# LDAH Lipid droplet-associated hydrolase, Sus scrofa

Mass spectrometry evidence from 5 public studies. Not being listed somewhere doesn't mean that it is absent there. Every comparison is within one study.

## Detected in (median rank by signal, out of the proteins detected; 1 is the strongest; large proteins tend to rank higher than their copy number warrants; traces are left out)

anterior pituitary cells: rank 3200 of 6400 (1 study)
pancreas: rank 3200 of 6000 (1 study)
endometrium: rank 3200 of 5100 (1 study)
liver: rank 3500 of 5600 (1 study)
pancreatic ductal organoids: rank 4900 of 8300 (1 study)